Title: ARG1 – Arginase-1, Oryctolagus cuniculus

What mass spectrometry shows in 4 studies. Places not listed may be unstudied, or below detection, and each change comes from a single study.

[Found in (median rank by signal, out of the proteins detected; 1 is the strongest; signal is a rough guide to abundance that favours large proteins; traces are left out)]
- liver (Oryctolagus cuniculus with Rabbit haemorrhagic disease virus) [rank 160 of 1200 (1 study)]
- seminal plasma [rank 120 of 460 (1 study)]
- liver [rank 190 of 800 (3 studies, 160 to 200)]